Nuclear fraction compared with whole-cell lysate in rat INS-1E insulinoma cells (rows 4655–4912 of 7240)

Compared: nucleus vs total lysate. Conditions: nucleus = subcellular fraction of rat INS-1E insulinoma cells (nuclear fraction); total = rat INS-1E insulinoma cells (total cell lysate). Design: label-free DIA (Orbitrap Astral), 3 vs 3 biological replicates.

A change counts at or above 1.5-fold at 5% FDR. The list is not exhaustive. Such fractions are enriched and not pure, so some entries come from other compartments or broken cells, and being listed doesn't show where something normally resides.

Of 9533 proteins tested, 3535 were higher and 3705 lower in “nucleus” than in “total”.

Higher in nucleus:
- Esf1 ESF1 homolog [Q76MT4]: 2.9×, 3/3 agree, q=2e-05
- Atp8a1 Phospholipid-transporting ATPase [A0A8I5ZKC1]: 2.9×, 3/3 agree, q=4e-05
- Epb41l2 Erythrocyte membrane protein band 4.1-like 2 [A0A0G2K162]: 2.9×, 3/3 agree, q=2e-06
- Stk16 Serine/threonine-protein kinase 16 [P57760]: 2.9×, 3/3 agree, q=3e-05
- A0ABK0M5Q1 Lamina-associated polypeptide 2 alpha C-terminal domain-containing protein: 2.9×, 3/3 agree, q=0.002
- Fance FA complementation group E [F1M286]: 2.9×, 3/3 agree, q=4e-05
- Cacna1b Voltage-dependent N-type calcium channel subunit alpha-1B [Q02294]: 2.9×, 3/3 agree, q=2e-05
- Peg3 Paternally-expressed gene 3 protein [A0A8I5Y6D0]: 2.9×, 3/3 agree, q=4e-05
- Ghitm Growth hormone-inducible transmembrane protein [Q5XIA8]: 2.9×, 3/3 agree, q=6e-05
- Rps8 Small ribosomal subunit protein eS8 [P62243]: 2.9×, 3/3 agree, q=4e-06
- Shox2 Short stature homeobox protein 2 [O35750]: 2.9×, 3/3 agree, q=0.03
- Zfp516 Zinc finger protein 516 [A0A0G2K242]: 2.9×, 3/3 agree, q=8e-07
- Ercc4 DNA repair endonuclease XPF [D3ZT95]: 2.9×, 3/3 agree, q=5e-06
- Scn3b Sodium channel regulatory subunit beta-3 [Q9JK00]: 2.9×, 3/3 agree, q=2e-05
- Rrp9 U3 small nucleolar RNA-interacting protein 2 [B0BND5]: 2.9×, 3/3 agree, q=4e-05
- Ino80 Chromatin-remodeling ATPase INO80 [D4A6Q6]: 2.9×, 3/3 agree, q=5e-05
- Ndufaf6 NADH dehydrogenase (ubiquinone) complex I, assembly factor 6 [D3ZN43]: 2.9×, 3/3 agree, q=5e-06
- Tctn3 Tectonic family member 3 [A0A0G2JTR3]: 2.9×, 3/3 agree, q=2e-05
- LOC108348302 Zinc finger protein 709-like [A0A8I5ZKU3]: 2.9×, 3/3 agree, q=0.007
- Rpl27 Large ribosomal subunit protein eL27 [P61354]: 2.9×, 3/3 agree, q=4e-06
- Rcn2 Reticulocalbin-2 [Q62703]: 2.9×, 3/3 agree, q=0.004
- Pradc1 Protease-associated domain containing 1 [A0A8I6A5A4]: 2.9×, 3/3 agree, q=0.01
- Atp11a Phospholipid-transporting ATPase [D4A7K5]: 2.9×, 3/3 agree, q=1e-06
- Stambpl1 STAM binding protein-like 1 [A0A8I5ZXJ2]: 2.9×, 3/3 agree, q=4e-05
- Rpl6 Large ribosomal subunit protein eL6 [P21533]: 2.9×, 3/3 agree, q=1e-06
- Usp31 ubiquitinyl hydrolase 1 [D3ZU27]: 2.9×, 3/3 agree, q=9e-06
- Supt6h Transcription elongation factor SPT6 [A0A0G2K0J0]: 2.9×, 3/3 agree, q=2e-06
- Kcnh2 Voltage-gated inwardly rectifying potassium channel KCNH2 [F1LN86]: 2.9×, 3/3 agree, q=5e-06
- Actl6a Actin-like protein 6A [A0ABK0LA29]: 2.9×, 3/3 agree, q=1e-06
- Traf3 TNF receptor-associated factor [A0A0G2K7X2]: 2.9×, 3/3 agree, q=1e-05
- Daam1 Disheveled-associated activator of morphogenesis 1 [A0ABK0L8Q7]: 2.9×, 3/3 agree, q=7e-06
- Cacnb2 Voltage-dependent L-type calcium channel subunit beta-2 [A0A8I6A7Q8]: 2.9×, 3/3 agree, q=2e-05
- Crp C-reactive protein [P48199]: 2.9×, 2/2 agree, q=0.003
- Zbtb49 Zinc finger and BTB domain containing 49 [A0ABK0LVM7]: 2.9×, 3/3 agree, q=0.0001
- Ndufa13 NADH dehydrogenase [ubiquinone] 1 alpha subcomplex subunit 13 [F1LZC5]: 2.9×, 3/3 agree, q=7e-05
- Cnksr2 Connector enhancer of kinase suppressor of Ras 2 [A0ABK0LQ21]: 2.9×, 3/3 agree, q=0.0001
- Tnks2 Poly [ADP-ribose] polymerase [A0A0G2JTB0]: 2.9×, 3/3 agree, q=0.0003
- Mcrs1 Microspherule protein 1 [G3V9E0]: 2.8×, 3/3 agree, q=3e-06
- Reps1 RALBP1 associated Eps domain containing 1 [A0ABK0LDV5]: 2.8×, 3/3 agree, q=3e-05
- Nrf1 Nuclear respiratory factor 1 [A0ABZ3NNK9]: 2.8×, 3/3 agree, q=5e-06
- Cux2 Homeobox protein cut-like [A0ABK0KWU3]: 2.8×, 3/3 agree, q=4e-05
- Eif4a3 Eukaryotic initiation factor 4A-III [Q3B8Q2]: 2.8×, 3/3 agree, q=2e-06
- Clta Clathrin light chain A [P08081]: 2.8×, 3/3 agree, q=0.0002
- Sf3a3 Splicing factor 3a, subunit 3 [Q4KLI7]: 2.8×, 3/3 agree, q=2e-06
- Ccp110 Centriolar coiled-coil protein 110 [A0A8I5ZT05]: 2.8×, 3/3 agree, q=1e-06
- Zfp316 Zinc finger protein 316 [D4A8C4]: 2.8×, 3/3 agree, q=0.0001
- Erich1 Glutamate-rich 1 [F7FM87]: 2.8×, 3/3 agree, q=0.0001
- Stx2 Syntaxin-2 [P50279]: 2.8×, 3/3 agree, q=3e-05
- Gtf3c4 General transcription factor IIIC subunit 4 [A0A8I6AGY8]: 2.8×, 3/3 agree, q=1e-05
- Nlgn2 Neuroligin-2 [Q62888]: 2.8×, 3/3 agree, q=1e-06
- Tctn2 Tectonic-2 [Q3B7D3]: 2.8×, 3/3 agree, q=5e-05
- B2m Beta-2-microglobulin [P07151]: 2.8×, 3/3 agree, q=0.0001
- Zfp808l2 Zinc finger protein 808 like 2 [A0A8I5ZZI6]: 2.8×, 3/3 agree, q=0.0006
- Kin DNA/RNA-binding protein KIN17 [D3ZRI6]: 2.8×, 3/3 agree, q=2e-06
- Slc12a9 Solute carrier family 12 member 9 [Q66HR0]: 2.8×, 3/3 agree, q=5e-06
- Fibp FGF1 intracellular binding protein [A0A8J8Y8E0]: 2.8×, 3/3 agree, q=3e-06
- Med9 Mediator of RNA polymerase II transcription subunit 9 [B2RYF5]: 2.8×, 3/3 agree, q=0.006
- Trpc4 Transient receptor potential cation channel, subfamily C, member 4 [A0A8I6APN9]: 2.8×, 3/3 agree, q=0.0001
- Med16 Mediator of RNA polymerase II transcription subunit 16 [A0A1W2Q603]: 2.8×, 3/3 agree, q=3e-05
- Klhdc8a Kelch domain containing 8A [F2Z3R0]: 2.8×, 3/3 agree, q=2e-05
- Tmem63b Transmembrane protein 63B [A0ABK0LLA6]: 2.8×, 3/3 agree, q=9e-06
- Abo2 Histo-blood group ABO system transferase 2 [Q8CFC4]: 2.8×, 3/3 agree, q=0.0009
- Kirrel1 Kin of IRRE-like protein 1 [Q6X936]: 2.8×, 3/3 agree, q=0.0001
- C2cd5 C2 calcium-dependent domain containing 5 [A0ABK0LND7]: 2.8×, 3/3 agree, q=1e-06
- Ccser2 Coiled-coil serine-rich protein 2 [A0A8I6A5N0]: 2.8×, 3/3 agree, q=6e-06
- Atp2b2 Calcium-transporting ATPase [A0ABK0L4U5]: 2.8×, 3/3 agree, q=5e-06
- Med10 Mediator of RNA polymerase II transcription subunit 10 [D4A7K6]: 2.8×, 3/3 agree, q=0.001
- Tsku Tsukushi [Q6QMY6]: 2.8×, 3/3 agree, q=0.0002
- Actr3b Actin related protein 3B [F1LY09]: 2.8×, 3/3 agree, q=0.0001
- Gtf2h1 General transcription factor IIH subunit 1 [A0A0G2JWQ0]: 2.8×, 3/3 agree, q=6e-06
- Rpl21l1 Large ribosomal subunit protein eL21 [A0A8I6A5T5]: 2.8×, 3/3 agree, q=5e-06
- Tmem67 Meckelin [P0C152]: 2.8×, 3/3 agree, q=1e-05
- Lsr Lipolysis-stimulated lipoprotein receptor [Q9WU74]: 2.8×, 3/3 agree, q=4e-06
- Ncl Nucleolin [P13383]: 2.8×, 3/3 agree, q=7e-06
- Nprl2 NPR2-like, GATOR1 complex subunit [A0A8I5Y165]: 2.8×, 3/3 agree, q=4e-06
- Arhgef3 Rho guanine nucleotide exchange factor 3 [D4A1J1]: 2.8×, 3/3 agree, q=2e-05
- Gnl3l G protein nucleolar 3 like [D3ZMZ9]: 2.8×, 3/3 agree, q=9e-05
- Pcnx3 Pecanex-like protein [A0A8I6AU25]: 2.8×, 3/3 agree, q=2e-05
- Usp21 Ubiquitin carboxyl-terminal hydrolase 21 [B2GUX4]: 2.8×, 3/3 agree, q=0.01
- Ticrr TOPBP1-interacting checkpoint and replication regulator [D3ZFP6]: 2.8×, 3/3 agree, q=7e-06
- Numb Protein numb homolog [Q2LC84]: 2.8×, 3/3 agree, q=2e-06
- Lrrc73 Leucine-rich repeat-containing protein 73 [Q587K4]: 2.8×, 3/3 agree, q=3e-05
- Ppil4 Peptidyl-prolyl cis-trans isomerase [D4AEG3]: 2.8×, 3/3 agree, q=2e-05
- Zc3h8 Zinc finger CCCH type containing 8 [F7FCG9]: 2.8×, 3/3 agree, q=2e-05
- Gpr39 G protein-coupled receptor 39 [A0A8J8Y1V6]: 2.8×, 3/3 agree, q=2e-06
- Prkar1b cAMP-dependent protein kinase type I-beta regulatory subunit [P81377]: 2.8×, 3/3 agree, q=4e-06
- Cpeb2 Cytoplasmic polyadenylation element binding protein 2 [D3ZHK8]: 2.8×, 3/3 agree, q=9e-06
- Zfp827 Zinc finger protein 827 [A0A8I6AI01]: 2.8×, 3/3 agree, q=3e-06
- Shank2 SH3 and multiple ankyrin repeat domains 2 [A0A8L2RC58]: 2.8×, 3/3 agree, q=0.0001
- Sin3b SIN3 transcription regulator family member B [A0ABK0LBX2]: 2.8×, 3/3 agree, q=4e-06
- Hexim2 HEXIM P-TEFb complex subunit 2 [A6HJQ2]: 2.8×, 3/3 agree, q=5e-05
- Actl6b Actin-like protein 6B [P86173]: 2.8×, 3/3 agree, q=1e-05
- Rhot1 Ras homolog gene family member T1 [A0A0G2K777]: 2.8×, 3/3 agree, q=3e-06
- Bach1 BTB domain and CNC homolog 1 [A0ABK0LTU7]: 2.8×, 3/3 agree, q=0.0002
- Slit2 Slit guidance ligand 2 [A0A8I6A6K5]: 2.8×, 3/3 agree, q=2e-06
- Foxc1 Forkhead box C1 [A0ABK0LLL4]: 2.8×, 3/3 agree, q=0.003
- Hs6st2 Heparan-sulfate 6-O-sulfotransferase [D3ZEK5]: 2.8×, 3/3 agree, q=0.0002
- Gnb2 Guanine nucleotide-binding protein G(I)/G(S)/G(T) subunit beta-2 [P54313]: 2.8×, 3/3 agree, q=7e-06
- Vcf1 VCP nuclear cofactor family member 1 [A0A0G2KAE7]: 2.8×, 3/3 agree, q=0.02
- Bicdl1 BICD family like cargo adaptor 1 [A0A0G2KAQ3]: 2.8×, 3/3 agree, q=0.0006
- Atp11b Phospholipid-transporting ATPase [A0ABK0KX31]: 2.8×, 3/3 agree, q=7e-06
- Klhl13 Kelch-like family member 13 [A0A8I6A140]: 2.8×, 3/3 agree, q=7e-05
- Ppp1r26 Protein phosphatase 1, regulatory subunit 26 [D3ZPW4]: 2.7×, 3/3 agree, q=0.003
- Sarnp SAP domain-containing ribonucleoprotein [Q498U4]: 2.7×, 3/3 agree, q=0.0001
- Pkp2 Plakophilin-2 [F1M7L9]: 2.7×, 3/3 agree, q=8e-06
- Zfp951 Zinc finger protein 951 [A0A1W2Q6B6]: 2.7×, 3/3 agree, q=0.003
- ENSRNOG00000066526 WD repeat domain 25 [A0A8I6A8M5]: 2.7×, 3/3 agree, q=0.0001
- Ripk4 Receptor-interacting serine/threonine-protein kinase 4 [D4AAK5]: 2.7×, 3/3 agree, q=0.009
- Taf11l1 Transcription initiation factor TFIID subunit 11 [A0A8I6AFP5]: 2.7×, 3/3 agree, q=0.0002
- Nhsl1 NHS-like 1 [A0A8I6ASC1]: 2.7×, 3/3 agree, q=5e-05
- B4galt5 Beta-1,4-galactosyltransferase [A0A0G2K3K5]: 2.7×, 3/3 agree, q=1e-06
- Dock6 Dedicator of cytokinesis 6 [D3ZY19]: 2.7×, 3/3 agree, q=2e-06
- Acad9 Complex I assembly factor ACAD9, mitochondrial [B1WC61]: 2.7×, 3/3 agree, q=2e-06
- Ess2 Ess-2 splicing factor homolog [F7ESE9]: 2.7×, 3/3 agree, q=0.0004
- Baz2b Bromodomain adjacent to zinc finger domain, 2B [A0ABK0L7Y4]: 2.7×, 3/3 agree, q=4e-06
- Akap11 A-kinase anchoring protein 11 [D3ZS99]: 2.7×, 3/3 agree, q=0.0001
- Gpr158 G protein-coupled receptor 158 [A0A0A0MY13]: 2.7×, 3/3 agree, q=3e-06
- Rpl14 Large ribosomal subunit protein eL14 [Q63507]: 2.7×, 3/3 agree, q=4e-05
- Pknox1 PBX/knotted 1 homeobox 1 [F7F6P5]: 2.7×, 3/3 agree, q=0.0003
- Usp46 Ubiquitin carboxyl-terminal hydrolase 46 [F1M625]: 2.7×, 3/3 agree, q=1e-06
- Zfp787 Zinc finger protein 787 [D3ZDN6]: 2.7×, 3/3 agree, q=3e-06
- Med24 Mediator of RNA polymerase II transcription subunit 24 [A0A8L2Q599]: 2.7×, 3/3 agree, q=3e-06
- Tial1 Nucleolysin TIAR [Q5BJN3]: 2.7×, 3/3 agree, q=1e-05
- A0ABK0LPG7 Carbonic anhydrase-related protein 11: 2.7×, 3/3 agree, q=0.004
- Pcgf5 Polycomb group RING finger protein 5 [B2RZ90]: 2.7×, 3/3 agree, q=0.0003
- Rbm41 RNA-binding protein 41 [D3ZTA4]: 2.7×, 3/3 agree, q=0.0005
- Gal3st1 Galactose-3-O-sulfotransferase 1 [D3ZCT9]: 2.7×, 2/2 agree, q=0.01
- Baiap3 BAI1-associated protein 3 [A0ABK0LCH6]: 2.7×, 3/3 agree, q=1e-05
- Brd2 Bromodomain-containing protein 2 [Q6MGA9]: 2.7×, 3/3 agree, q=2e-06

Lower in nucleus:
- Ophn1 Oligophrenin-1 [P0CAX5]: 2.5×, 3/3 agree, q=2e-05
- Upf2 Regulator of nonsense transcripts 2 [A0A0U1RRY8]: 2.5×, 3/3 agree, q=7e-06
- Ywhah 14-3-3 protein eta [P68511]: 2.5×, 3/3 agree, q=4e-05
- Lgmn Legumain [Q9R0J8]: 2.5×, 3/3 agree, q=2e-06
- Nedd9 Enhancer of filamentation 1 [A0A0G2JZL7]: 2.5×, 3/3 agree, q=0.0002
- Sts Steryl-sulfatase [P15589]: 2.5×, 3/3 agree, q=4e-05
- Cdc42bpg non-specific serine/threonine protein kinase [D3Z837]: 2.5×, 3/3 agree, q=4e-06
- Nab2 Ngfi-A binding protein 2 [A0A8I6B288]: 2.5×, 3/3 agree, q=0.0007
- Uvrag UV radiation resistance associated [D3ZKE1]: 2.5×, 3/3 agree, q=5e-06
- Snrk SNF-related serine/threonine-protein kinase [Q63553]: 2.5×, 2/2 agree, q=0.01
- Gpr6 G-protein coupled receptor 6 [P51651]: 2.5×, 2/2 agree, q=0.001
- Caskin1 Caskin-1 [Q8VHK2]: 2.5×, 3/3 agree, q=0.0001
- Wsb2 WD repeat and SOCS box-containing 2 [A0A8I6AQQ7]: 2.5×, 3/3 agree, q=0.0001
- Zdhhc6 Palmitoyltransferase [F1LQB4]: 2.5×, 3/3 agree, q=0.0003
- Ethe1 Persulfide dioxygenase ETHE1, mitochondrial [A6J903]: 2.5×, 3/3 agree, q=0.0003
- Sv2c Synaptic vesicle glycoprotein 2C [Q9Z2I6]: 2.5×, 3/3 agree, q=0.001
- Mvb12b Multivesicular body subunit 12B [A0A8I6ABB8]: 2.5×, 3/3 agree, q=7e-05
- Acap3 Arf-GAP with coiled-coil, ANK repeat and PH domain-containing protein [A0A8I6A5L6]: 2.5×, 2/2 agree, q=0.0003
- Dennd4a DENN domain containing 4A [D4A518]: 2.5×, 3/3 agree, q=0.0007
- Hras GTPase HRas [P20171]: 2.5×, 3/3 agree, q=0.0005
- Cers1 Growth differentiation factor 1 [Q1HL14]: 2.5×, 3/3 agree, q=0.0003
- Mtmr14 Myotubularin related protein 14 [A0A8I5ZNW5]: 2.5×, 3/3 agree, q=0.0007
- Cnbp CCHC-type zinc finger nucleic acid binding protein [P62634]: 2.5×, 3/3 agree, q=0.0004
- Hps3 Hermansky-Pudlak syndrome 3 protein homolog [A0A8I5ZU61]: 2.5×, 3/3 agree, q=0.0006
- Ubxn4 UBX domain-containing protein 4 [Q5HZY0]: 2.5×, 3/3 agree, q=3e-05
- Spryd4 SPRY domain-containing protein 4 [Q4FZT8]: 2.5×, 3/3 agree, q=3e-05
- Tusc2 Tumor suppressor 2, mitochondrial calcium regulator [D3Z8Q5]: 2.5×, 2/2 agree, q=0.0008
- Ptrh1 peptidyl-tRNA hydrolase [D3ZI43]: 2.5×, 2/2 agree, q=0.0009
- Mug2 Murinoglobulin 2 [A0A8I6AQK4]: 2.5×, 3/3 agree, q=0.0002
- Mlxipl MLX interacting protein-like [A0A8I6ADP9]: 2.5×, 3/3 agree, q=0.0002
- Dmxl1 DmX-like protein 1 [D4AA13]: 2.5×, 3/3 agree, q=4e-05
- Pex11b Peroxisomal biogenesis factor 11 beta [F7FA09]: 2.5×, 3/3 agree, q=9e-06
- Zfpm1 Zinc finger protein, multitype 1 [A0ABK0LZF3]: 2.5×, 3/3 agree, q=0.0008
- Wac WW domain-containing adaptor with coiled-coil [A0ABZ3NNR9]: 2.5×, 3/3 agree, q=2e-05
- Dennd3 DENN domain containing 3 [A0A8I6G2K6]: 2.5×, 3/3 agree, q=7e-05
- Tmem167a Protein kish [A0ABK0LK67]: 2.5×, 3/3 agree, q=5e-06
- Acp6 Acid phosphatase 6, lysophosphatidic [Q4FZU0]: 2.5×, 3/3 agree, q=6e-06
- Strn Striatin [A0A8I6AG38]: 2.5×, 3/3 agree, q=7e-06
- Eif4g3 Eukaryotic translation initiation factor 4 gamma, 3 [A0A8I6A378]: 2.5×, 3/3 agree, q=3e-05
- Cers5 Ceramide synthase 5 [A0A0G2JXZ1]: 2.5×, 3/3 agree, q=1e-05
- Manba Beta-mannosidase [A0ABK0M2P7]: 2.5×, 3/3 agree, q=8e-06
- Cope Coatomer subunit epsilon [A0A8I6A9R8]: 2.5×, 3/3 agree, q=0.0008
- Sirt5 NAD-dependent protein deacylase sirtuin-5, mitochondrial [Q68FX9]: 2.5×, 3/3 agree, q=1e-05
- Letmd1 LETM1 domain containing 1 [B0K026]: 2.5×, 3/3 agree, q=2e-05
- Tmem245 Transmembrane protein 245 [D3ZXD8]: 2.5×, 3/3 agree, q=0.0002
- Emc10 ER membrane protein complex subunit 10 [Q6AYH6]: 2.5×, 3/3 agree, q=0.004
- Plin2 Perilipin [A0A8I5ZQJ5]: 2.5×, 3/3 agree, q=0.0002
- Ptpn2 Tyrosine-protein phosphatase non-receptor type [A0A8I6AMA6]: 2.5×, 3/3 agree, q=3e-06
- Pick1 PRKCA-binding protein [Q9EP80]: 2.5×, 3/3 agree, q=0.0002
- Recql ATP-dependent DNA helicase [A0A8I5Y8C0]: 2.5×, 3/3 agree, q=2e-05
- Atp5pd ATP synthase peripheral stalk subunit d, mitochondrial [P31399]: 2.5×, 3/3 agree, q=0.0007
- Fer Tyrosine-protein kinase Fer [P09760]: 2.5×, 3/3 agree, q=0.0005
- Bcs1l Mitochondrial chaperone BCS1 [A6JVV4]: 2.5×, 3/3 agree, q=1e-05
- Fam117a Family with sequence similarity 117, member A [A0A0G2QC58]: 2.5×, 3/3 agree, q=0.0003
- Mettl25 Methyltransferase like 25 [A0A8I6GC39]: 2.5×, 2/2 agree, q=0.01
- Ap5z1 Adaptor related protein complex 5 subunit zeta 1 [A0A0G2JYJ5]: 2.5×, 3/3 agree, q=4e-05
- Rnf187 E3 ubiquitin-protein ligase RNF187 [D3Z8N2]: 2.4×, 3/3 agree, q=0.0002
- Diras2 DIRAS family GTPase 2 [A0A8I5ZKR8]: 2.4×, 3/3 agree, q=0.0004
- Sdr39u1 Short chain dehydrogenase/reductase family 39U, member 1 [A0A8I6AMY4]: 2.4×, 3/3 agree, q=2e-05
- Mgll Monoglyceride lipase [Q8R431]: 2.4×, 2/2 agree, q=0.005
- Bag5 BAG family molecular chaperone regulator 5 [Q5QJC9]: 2.4×, 3/3 agree, q=2e-05
- Psmd2 26S proteasome non-ATPase regulatory subunit 2 [Q4FZT9]: 2.4×, 3/3 agree, q=9e-06
- Get1 Guided entry of tail-anchored proteins factor 1 [Q6P6S5]: 2.4×, 3/3 agree, q=2e-06
- Vma12 Vacuolar ATPase assembly protein VMA12 [Q5BK13]: 2.4×, 3/3 agree, q=4e-05
- Atp5mg ATP synthase F(0) complex subunit g, mitochondrial [Q6PDU7]: 2.4×, 3/3 agree, q=4e-05
- Qrsl1 Glutamyl-tRNA(Gln) amidotransferase subunit A, mitochondrial [Q5FWT5]: 2.4×, 3/3 agree, q=6e-05
- Praf2 PRA1 family protein [A0A0G2JTX2]: 2.4×, 3/3 agree, q=0.002
- C9orf72 Guanine nucleotide exchange factor C9orf72 homolog [Q66HC3]: 2.4×, 3/3 agree, q=4e-05
- Hadh Hydroxyacyl-coenzyme A dehydrogenase, mitochondrial [Q9WVK7]: 2.4×, 3/3 agree, q=0.0001
- Tspan31 Tetraspanin-31 [Q5U1V9]: 2.4×, 3/3 agree, q=8e-06
- Cfdp1 Craniofacial development protein 1 [Q75UQ2]: 2.4×, 3/3 agree, q=2e-05
- Mapre3 Microtubule-associated protein RP/EB family member 3 [Q5XIT1]: 2.4×, 3/3 agree, q=9e-05
- Wdr41 WD repeat-containing protein 41 [B2RYI7]: 2.4×, 3/3 agree, q=0.0001
- Nbas NBAS subunit of NRZ tethering complex [A0ABK0M4J6]: 2.4×, 3/3 agree, q=2e-05
- Acsl5 Long-chain-fatty-acid--CoA ligase 5 [O88813]: 2.4×, 3/3 agree, q=4e-05
- Eif2ak4 eIF-2-alpha kinase GCN2 [D4A7V9]: 2.4×, 3/3 agree, q=3e-06
- Cadps2 Calcium dependent secretion activator 2 [A0A8I5Y244]: 2.4×, 3/3 agree, q=4e-05
- Crtc3 CREB regulated transcription coactivator 3 [F1LVL6]: 2.4×, 3/3 agree, q=9e-06
- Tap1 Antigen peptide transporter 1 [P36370]: 2.4×, 3/3 agree, q=6e-06
- Dhrs7 Dehydrogenase/reductase 7 [D4A0T8]: 2.4×, 3/3 agree, q=6e-06
- Ktn1 Kinectin 1 [A0A8I6AJ62]: 2.4×, 3/3 agree, q=3e-05
- Arhgef37 Rho guanine nucleotide exchange factor 37 [A1IGU3]: 2.4×, 3/3 agree, q=0.005
- Arrdc1 Arrestin domain-containing protein 1 [B0BNL6]: 2.4×, 3/3 agree, q=6e-05
- Pcna Proliferating cell nuclear antigen [P04961]: 2.4×, 3/3 agree, q=3e-05
- Vps37a Vacuolar protein sorting-associated protein 37A [A6JPV3]: 2.4×, 3/3 agree, q=0.0003
- Pikfyve 1-phosphatidylinositol 3-phosphate 5-kinase [A0A8I5YBG1]: 2.4×, 3/3 agree, q=6e-05
- Etfrf1 Electron transfer flavoprotein regulatory factor 1 [D4AD58]: 2.4×, 2/2 agree, q=0.005
- Bpifa2f BPI fold containing family A, member 2F [Q63550]: 2.4×, 2/2 agree, q=0.003
- Acad10 Acyl-CoA dehydrogenase family, member 10 [B5DEF6]: 2.4×, 3/3 agree, q=0.001
- Ddx19a RNA helicase [A0A8J8Y6U2]: 2.4×, 3/3 agree, q=7e-05
- Grb14 Growth factor receptor bound protein 14 [A0ABK0LQH4]: 2.4×, 3/3 agree, q=4e-05
- Tle4 TLE family member 4, transcriptional corepressor [A0A8I5ZSW0]: 2.4×, 3/3 agree, q=6e-05
- Pc Pyruvate carboxylase, mitochondrial [P52873]: 2.4×, 3/3 agree, q=3e-05
- Cdc42bpb Serine/threonine-protein kinase MRCK beta [Q7TT49]: 2.4×, 3/3 agree, q=3e-05
- Mipep Mitochondrial intermediate peptidase [A0ABK0LY70]: 2.4×, 3/3 agree, q=4e-05
- RGD1311745 Similar to RIKEN cDNA 1110059G10 [A0A8L2Q233]: 2.4×, 3/3 agree, q=0.002
- Acads Short-chain specific acyl-CoA dehydrogenase, mitochondrial [P15651]: 2.4×, 3/3 agree, q=6e-05
- Arhgef5 Rho guanine nucleotide exchange factor 5 [E9PT59]: 2.4×, 3/3 agree, q=0.0004
- Sys1 Protein SYS1 homolog [D3ZY25]: 2.4×, 3/3 agree, q=0.001
- Hm13 MCTS family member 2 [A0A8I5Y910]: 2.4×, 3/3 agree, q=0.0002
- Dna2 DNA replication ATP-dependent helicase/nuclease [A0A8I5ZZI9]: 2.4×, 3/3 agree, q=0.0009
- Appbp2 Amyloid protein-binding protein 2 [A5HK05]: 2.4×, 3/3 agree, q=3e-05
- Hpca Neuron-specific calcium-binding protein hippocalcin [P84076]: 2.4×, 3/3 agree, q=0.006
- Zbtb14 Zinc finger and BTB domain-containing protein 14 [F1LMU5]: 2.4×, 3/3 agree, q=0.0004
- Cyp51a1 Lanosterol 14-alpha demethylase [Q64654]: 2.4×, 3/3 agree, q=3e-05
- Commd9 COMM domain containing 9 [A0A0G2JY40]: 2.4×, 3/3 agree, q=0.003
- Acox3 Acyl-coenzyme A oxidase [A0ABK0M3X4]: 2.4×, 3/3 agree, q=7e-06
- Dach1 Dachshund family transcription factor 1 [F1M0Y6]: 2.4×, 3/3 agree, q=3e-05
- Atp5mk ATP synthase F(0) complex subunit k, mitochondrial [Q9JJW3]: 2.4×, 3/3 agree, q=0.0001
- Snap29 Synaptosomal-associated protein 29 [F7FPA1]: 2.4×, 3/3 agree, q=0.0007
- Tle1 TLE family member 1, transcriptional corepressor [A0A8I6A8I5]: 2.4×, 3/3 agree, q=0.0007
- Stc1 Stanniocalcin-1 [P97574]: 2.4×, 3/3 agree, q=1e-05
- Bbs10 Bardet-Biedl syndrome 10 [F7EKF1]: 2.4×, 3/3 agree, q=0.01
- Fam168a Family with sequence similarity 168, member A [A0A8I5ZR57]: 2.4×, 3/3 agree, q=0.0001
- Cdin1 CDAN1-interacting nuclease 1 [A0ABK0LF92]: 2.4×, 2/2 agree, q=0.007
- Ip6k1 Inositol hexakisphosphate kinase 1 [Q9ESM0]: 2.4×, 3/3 agree, q=3e-05
- Nt5dc3 5'-nucleotidase domain containing 3 [D3ZAI6]: 2.4×, 3/3 agree, q=5e-05
- Cblb E3 ubiquitin-protein ligase CBL [A0A0G2K8K2]: 2.4×, 3/3 agree, q=4e-05
- Msh2 DNA mismatch repair protein [B1WBQ7]: 2.4×, 3/3 agree, q=1e-05
- C20h6orf89 Similar to human chromosome 6 open reading frame 89 [A0A1W2Q646]: 2.4×, 3/3 agree, q=3e-05
- Cacng6 Voltage-dependent calcium channel gamma-6 subunit [Q8VHW7]: 2.4×, 3/3 agree, q=0.0009
- Klhdc3 Kelch domain-containing protein 3 [Q6AYI2]: 2.4×, 3/3 agree, q=5e-05
- Heatr5a HEAT repeat containing 5A [A0ABK0LG41]: 2.4×, 2/2 agree, q=5e-05
- Unc45a Protein unc-45 homolog A [Q32PZ3]: 2.4×, 3/3 agree, q=1e-05
- Rnaset2 Ribonuclease T2 [A0A8I6ALG0]: 2.4×, 3/3 agree, q=0.02
- Samd9 Sterile alpha motif domain containing 9 [A0A0G2JVW6]: 2.4×, 3/3 agree, q=0.0001
- Bag1 BAG family molecular chaperone regulator 1 [B0K019]: 2.4×, 3/3 agree, q=0.004
- Filip1 Filamin-A-interacting protein 1 [Q8K4T4]: 2.4×, 3/3 agree, q=2e-05
- Acsl6 Long-chain-fatty-acid--CoA ligase 6 [P33124]: 2.4×, 3/3 agree, q=3e-05